# UL97 (Serine/threonine protein kinase UL97) in Human cytomegalovirus

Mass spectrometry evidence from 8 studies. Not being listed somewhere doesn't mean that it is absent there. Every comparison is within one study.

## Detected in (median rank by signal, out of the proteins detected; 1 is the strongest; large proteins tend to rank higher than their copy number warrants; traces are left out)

- HFFF2 cells (Homo sapiens with Human betaherpesvirus 5)  #550 of 6800 (1 study)
- fibroblasts (Homo sapiens with Human betaherpesvirus 5)  #840 of 6900 (1 study)
- HFFF-TERT fibroblasts (Homo sapiens with Human betaherpesvirus 5)  #870 of 7000 (2 studies, 560 to 1200)
- fibroblasts (Homo sapiens with human cytomegalovirus)  #1500 of 6600 (1 study)
- HFFF-TERT fibroblasts (Homo sapiens with human cytomegalovirus)  #3600 of 5800 (1 study)

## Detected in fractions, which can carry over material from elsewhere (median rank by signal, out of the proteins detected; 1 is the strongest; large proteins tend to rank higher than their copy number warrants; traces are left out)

- fibroblasts, virions (human cytomegalovirus with Homo sapiens)  #21 of 400 (1 study)
- virions (Human betaherpesvirus 5 with Homo sapiens)  #62 of 2300 (2 studies, 45 to 80)